**H671_3g9463, Kinesin-like protein, Cricetulus griseus**

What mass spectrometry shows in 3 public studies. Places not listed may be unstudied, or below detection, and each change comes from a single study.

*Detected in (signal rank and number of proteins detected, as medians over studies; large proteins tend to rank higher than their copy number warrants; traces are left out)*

* V79 cells [no. 370 of 2200 (1 study)]
* CHO-K1 cells [no. 280 of 700 (2 studies, 250 to 300)]

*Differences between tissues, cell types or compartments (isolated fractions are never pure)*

* small extracellular vesicles vs soluble host cell protein, late death phase [Cricetulus griseus CHO-K1 cells]: quantified only in EV late death (n=2)